Daphnia magna Acyl-protein thioesterase (APZ42_020403)

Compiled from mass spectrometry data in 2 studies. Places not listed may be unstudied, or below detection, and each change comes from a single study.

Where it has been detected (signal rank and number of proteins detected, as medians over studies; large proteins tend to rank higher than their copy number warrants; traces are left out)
  gut  rank 660 of 5000 (1 study)
  whole body  rank 680 of 4400 (1 study)
  whole organism  rank 720 of 2300 (1 study)